== Aurora kinase A (Aurka), Mus musculus ==

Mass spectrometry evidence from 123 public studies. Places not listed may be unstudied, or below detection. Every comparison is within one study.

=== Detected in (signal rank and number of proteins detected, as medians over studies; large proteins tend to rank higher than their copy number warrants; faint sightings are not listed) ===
- E0771 cells: rank 650 of 6000 (1 study)
- MIN6 cells: rank 1600 of 8300 (1 study)
- Th17 cells: rank 1500 of 6000 (1 study)
- late 2-cell embryo: rank 1800 of 5200 (2 studies, 1700 to 1800)
- 8-cell embryo: rank 1500 of 3900 (2 studies, 1400 to 1700)
- J774A.1 cells: rank 2100 of 5900 (1 study)
- B16-F10 cells: rank 2300 of 7400 (1 study)
- MII oocytes: rank 2000 of 5200 (2 studies, 1900 to 2100)
- pancreatic cancer organoids: rank 2100 of 5100 (1 study)
- late 1-cell embryo: rank 2100 of 5200 (2 studies, 2100 to 2200)
- gastruloids: rank 2100 of 5000 (1 study)
- hippocampal neurons: rank 2700 of 8000 (1 study)
- small cell lung cancer cells: rank 2400 of 5700 (1 study)
- Hoxb8 progenitor cells: rank 2200 of 4800 (1 study)
- blastocyst: rank 2300 of 5100 (2 studies, 2100 to 2500)
- oocytes and preimplantation embryos: rank 1700 of 2600 (1 study)
- ML-1 cells: rank 2800 of 7000 (1 study)
- T cells: rank 2900 of 7400 (1 study)
- pre-B cells: rank 1900 of 3100 (1 study)
- round spermatids: rank 2800 of 7000 (1 study)
- colon (Mus musculus with Citrobacter rodentium): rank 2300 of 4700 (1 study)
- retinal progenitor cells: rank 2400 of 4700 (1 study)
- embryonic stem cells: rank 2600 of 5500 (16 studies, middle half 2200 to 3000)
- anterior presomitic mesoderm: rank 3100 of 7500 (1 study)
- oocytes: rank 2200 of 3700 (1 study)
- Pfa1 cells: rank 2300 of 4100 (1 study)
- NIH-3T3 cells: rank 3000 of 6800 (1 study)
- embryo: rank 2700 of 5400 (2 studies, 2700 to 2800)
- BMA3.1A7 cells: rank 2700 of 5500 (1 study)
- Th2 cells: rank 3200 of 7200 (2 studies, 3000 to 3400)
- head: rank 2900 of 5800 (1 study)
- induced regulatory T cells: rank 2400 of 3800 (1 study)
- colon epithelial cells: rank 2700 of 4700 (1 study)
- MH22a cells: rank 3100 of 6300 (1 study)
- BV-2 cells: rank 3100 of 6200 (3 studies, 1500 to 3500)
- testis: rank 3600 of 8400 (3 studies, 3300 to 5100)
- immortalized bone marrow-derived macrophages: rank 3000 of 5700 (2 studies, 2900 to 3200)
- embryonic fibroblasts: rank 3300 of 6600 (12 studies, middle half 2300 to 3800)
- blood progenitor cells: rank 3800 of 8300 (1 study)
- kidney medullary cells: rank 2700 of 4200 (1 study)
- pancreatic epithelial cells: rank 3100 of 5400 (1 study)
- T-cell blasts: rank 2700 of 4100 (1 study)
- lymph node T cells: rank 3600 of 7000 (1 study)
- cytotoxic T cells: rank 3500 of 6600 (5 studies, 2900 to 4200)
- posterior presomitic mesoderm: rank 3800 of 7400 (1 study)
- lung adenocarcinoma cells: rank 3300 of 5500 (1 study)
- CGR8 cells: rank 3400 of 6000 (1 study)
- bone marrow inflammatory monocytes: rank 3700 of 6700 (1 study)
- spermatogonia: rank 3800 of 7300 (1 study)
- Hepa 1-6 cells: rank 3600 of 6100 (2 studies, 2900 to 4200)
- CD8+ T cells: rank 3900 of 7100 (7 studies, 3100 to 4200)
- somites: rank 4000 of 7500 (1 study)
- immortalized macrophages: rank 3400 of 4900 (1 study)
- liver: rank 4100 of 7100 (5 studies, 2400 to 5400)
- bone marrow-derived macrophages: rank 4100 of 7100 (2 studies, 3800 to 4400)
- AML cells: rank 3700 of 5600 (1 study)
- CD4+ T cells: rank 4100 of 6900 (2 studies, 3900 to 4300)
- Ba/F3 cells: rank 3800 of 5700 (1 study)
- MutuDC cells: rank 4000 of 6400 (1 study)
- mIMCD3 cells: rank 3800 of 5500 (1 study)
- spermatocytes: rank 4600 of 7000 (1 study)
- N9 microglia: rank 4400 of 6300 (1 study)
- hematopoietic progenitor cells: rank 4600 of 6600 (1 study)
- IMG microglial cells: rank 5500 of 8100 (1 study)

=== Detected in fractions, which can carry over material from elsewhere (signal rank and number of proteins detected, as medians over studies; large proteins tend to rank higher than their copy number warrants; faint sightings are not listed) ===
- embryonic stem cells, chromatin: rank 740 of 5400 (2 studies, 690 to 800)
- embryonic stem cells, nucleus: rank 1300 of 6700 (1 study)
- embryonic stem cells, nuclear extract: rank 1100 of 3800 (1 study)
- bone marrow, membranes: rank 2000 of 8500 (1 study)

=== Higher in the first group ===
- anti-CD40 + IL-4 (40 h) vs naive, in B cells purified from lymph nodes of adult C57BL/6 mice: quantified only in CD40 + IL-4 (n=3)
- anti-IgM (40 h) vs naive, in B cells purified from lymph nodes of adult C57BL/6 mice: quantified only in IgM (n=3)
- anti-IgM + anti-CD40 (40 h) vs naive, in B cells purified from lymph nodes of adult C57BL/6 mice: quantified only in IgM + CD40 (n=3)
- anti-IgM + anti-CD40 + IL-4 (40 h) vs naive, in B cells purified from lymph nodes of adult C57BL/6 mice: quantified only in IgM + CD40 + IL-4 (n=3)
- anti-IgM + IL-4 (40 h) vs naive, in B cells purified from lymph nodes of adult C57BL/6 mice: quantified only in IgM + IL-4 (n=3)
- blastocyst vs full-grown oocyte, in blastocysts from C57BL/6J female x PWK/PhJ male mice, cultured in vitro from 8-cell embryos vs full-grown oocytes of C57BL/6J female mice: 2.5x (n=2)
- FOXK1 overexpression vs empty vector, both activated with CD3/CD28 for 24 h, in primary CD4+ T cells from mice transduced with a Foxk1 vector vs primary CD4+ T cells from mice transduced with an empty vector: 1.7x (n=4)
- CD3/CD28 activation for 48 h vs non-stimulated, empty vector, in primary CD4+ T cells from mice transduced with an empty vector: 1.9x (n=4)
- late G1 (high phospho-Rb) vs G0/early G1 (low phospho-Rb), in activated OT-1 CD8 T cells expanded in culture from mouse lymph nodes, fixed and sorted by cell cycle phase: 1.6x (n=3)
- S phase vs late G1 phase, in activated OT-1 CD8 T cells expanded in culture from mouse lymph nodes, fixed and sorted by cell cycle phase: 2.3x (n=3)
- G2 and M phase vs late G1 phase, in activated OT-1 CD8 T cells expanded in culture from mouse lymph nodes, fixed and sorted by cell cycle phase: 3.7x (n=3)
- CD3/CD28 stimulation for 48 h vs not stimulated, Foxk1 knockout, in CD8+ T cells from wild-type mice: quantified only in KO 48 h (n=4)
- CYLD-deficient vs wild-type, day 4 of reprogramming, in mouse embryonic fibroblasts and early iPSC colonies during reprogramming with Yamanaka factors: 1.6x (n=3)
- day 3 vs day 0 of reprogramming, CYLD-deficient, in mouse embryonic fibroblasts and early iPSC colonies during reprogramming with Yamanaka factors: 2x (n=3)
- 24 h of epiblast-like cell induction vs untreated, in mouse embryonic stem cells (E14TG2a) differentiated towards epiblast-like cells: 2x (n=4)
- serum/LIF steady state vs 2iL ground state, in mouse E14Tg2a embryonic stem cells: 1.6x (n=3)
- epiblast-like stem cells (72 h) vs 2iL ground state, in mouse E14Tg2a embryonic stem cells: 1.5x (n=3)
- 2iL to serum/LIF for 1 day vs 2iL, in mouse E14Tg2a embryonic stem cells: 1.5x (n=3)
- G2 and M phase vs G1 phase, in mouse E14 embryonic stem cells, fixed and sorted by cell cycle phase: 3.6x (n=3)
- epiblast-like cells (48 h differentiation) vs naive embryonic stem cells, both wild type, in epiblast-like cells differentiated for 48 h from mouse J1 embryonic stem cells vs naive mouse J1 embryonic stem cells cultured in 2i/LIF: 6.5x (n=3)
- 6-AN/Cys@ZIF-8 (24 h) vs untreated, in mouse Hepa1-6 hepatoma cells: 1.6x (n=4)
- Kras G12D induction (doxycycline 24 h) vs uninduced, in mouse iKras pancreatic ductal adenocarcinoma cells: 2.5x (n=2)
- LPS (24 h) vs untreated, in MARCKS knockout cells, in immortalized mouse macrophages with CRISPR MARCKS knockout: 1.5x (n=3)
- wild-type Citrobacter rodentium infection vs uninfected, in intestinal epithelial cells isolated from the colon of mice: 2.8x (n=2)
- Slc6a6 (TauT) knockout vs wild type, in Lin-negative leukemia stem cells sorted from spleens of leukemic mice: 1.7x (n=5)
- osmotic stress (sucrose 450 mosm/L, 24 h) vs control medium, both mock transfected, in mouse embryonic fibroblast (MEF) cells: 3.5x (n=5)
- osmotic stress (sucrose 450 mosm/L, 24 h) vs control medium, both Bpgm knockdown, in mouse embryonic fibroblast (MEF) cells: 3.5x (n=5)
- tirapazamine-resistant subline (kept in 5 µM tirapazamine) vs parental line, in mouse MH22a hepatoma cells: 1.5x (n=3)
- Erk1 R84S vs wild-type Erk1, day 3, in NIH3T3 mouse fibroblast stable clones expressing human Erk1: 4.2x (n=3)
- postnatal day 15 vs day 10, in oocytes isolated from mouse ovaries: 2.4x (n=6)
- zygotene vs leptotene spermatocytes, in sorted male germ cells from mouse testis: 2.1x (n=3)
- early pachytene vs zygotene spermatocytes, in sorted male germ cells from mouse testis: 2.6x (n=3)
- hypoxia vs normoxia, wild type, in murine T cells: 1.9x (n=4)

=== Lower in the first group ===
- rapamycin vs no rapamycin, both with anti-IgM + anti-CD40 + IL-4, in primary B cells from mouse lymph nodes, activated in culture: quantified only in IgM+CD40+IL-4 (n=3)
- midostaurin (100 nM, 24 h) vs untreated, in subcellular fractions of mouse Ba/F3 cells expressing FLT3-ITD in the juxtamembrane domain: 3.9x (n=4)
- cycloheximide (9 h) vs untreated (9 h), in cultured early preimplantation embryos of mice: 4.9x (n=2)
- cycloheximide (12 h) vs untreated (12 h), in cultured early preimplantation embryos of mice: 6.9x (n=2)
- CHIR99021 only (PD0325901 withdrawn) for 3 days vs 2iL, in mouse E14Tg2a embryonic stem cells: 1.5x (n=3)
- Ctu1 knockout vs control, both with 50 nM rapamycin, in mouse EPP2 pancreatic cancer cells with doxycycline-induced Cas9: 1.6x (n=5)
- Elp3 knockout vs control, both with 50 nM rapamycin, in mouse EPP2 pancreatic cancer cells with doxycycline-induced Cas9: 1.8x (n=5)
- 50 nM rapamycin (40 h) vs DMSO in Ctu1 knockout cells, in mouse EPP2 pancreatic cancer cells with doxycycline-induced Cas9: 1.7x (n=5)
- 50 nM rapamycin (40 h) vs DMSO in Elp3 knockout cells, in mouse EPP2 pancreatic cancer cells with doxycycline-induced Cas9: 1.7x (n=5)
- 72 h vs 0 h, in mouse embryonic stem cell-derived gastruloids: 1.6x (n=3)
- 96 h vs 0 h, in mouse embryonic stem cell-derived gastruloids: 2x (n=3)
- 120 h vs 0 h, in mouse embryonic stem cell-derived gastruloids: 2.3x (n=3)
- day 4 neutrophils vs day 0 progenitors, control cells, in neutrophils differentiated from mouse Hoxb8 cells for 4 days vs mouse Hoxb8 cell-derived progenitors, before differentiation: 1.7x (n=3)
- Mycobacterium tuberculosis infection (MOI 5, 24 h) vs uninfected, in J774.2 mouse macrophage cells: 2.7x (n=3)
- 4F mini-oocytes (day 21) vs in vivo fully grown oocytes, in oocyte-like cells (mini-oocytes) induced in culture from mouse embryonic stem cells vs fully grown oocytes collected from ovaries of mice: quantified only in In vivo oocytes (n=3)
- 8F mini-oocytes (day 21) vs in vivo fully grown oocytes, in oocyte-like cells (mini-oocytes) induced in culture from mouse embryonic stem cells vs fully grown oocytes collected from ovaries of mice: quantified only in In vivo oocytes (n=3)
- CpG vs mock, in MutuDC dendritic cell line from mouse: 3.2x (n=3)
- day 3 vs day 1 after plating, wild-type Erk1, in NIH3T3 mouse fibroblast stable clones expressing human Erk1: 8x (n=3)
- IFN-γ activation vs resting, in phagosomes isolated from RAW264.7 mouse macrophages: 2.2x (n=3)
- LPS vs untreated, in ROSA control knockout cells, in RAW264.7-Dox-Cas9 mouse macrophage cells with Cas9 induced by doxycycline: 1.7x (n=3)
- round spermatids vs late diplotene spermatocytes, in sorted male germ cells from mouse testis: 3x (n=3)
- 4 weeks vs 1 week of age, in spleen of C57BL/6J mice: 2.1x (n=10)
- 8 weeks vs 4 weeks of age, in spleen of C57BL/6J mice: 2.7x (n=10)

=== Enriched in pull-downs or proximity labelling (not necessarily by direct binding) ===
- microcystin-LR beads vs empty beads, double knockout cells, in microcystin-LR bead pull-downs from mouse embryonic fibroblasts: 2.1x (n=3)

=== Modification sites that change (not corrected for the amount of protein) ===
- S101 phosphorylation (P97477): ruxolitinib and EPO vs EPO alone, wild-type JAK2, in mouse Ba/F3 pro-B cells expressing JAK2: 2.5x lower (n=4)